Streptomyces coelicolor SCO5574, HTH hxlR-type domain-containing protein

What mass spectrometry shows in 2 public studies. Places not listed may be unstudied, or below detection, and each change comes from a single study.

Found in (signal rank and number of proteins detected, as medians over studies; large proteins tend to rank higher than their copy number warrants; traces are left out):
• cultured cells [#1000 of 2000 (1 study)]

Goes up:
• strain 8H1B vs wild type, in Streptomyces coelicolor colonies grown on SFM agar: 2.1-fold (n=3)
• strain 9H1B vs wild type, in Streptomyces coelicolor colonies grown on SFM agar: 2.1-fold (n=3)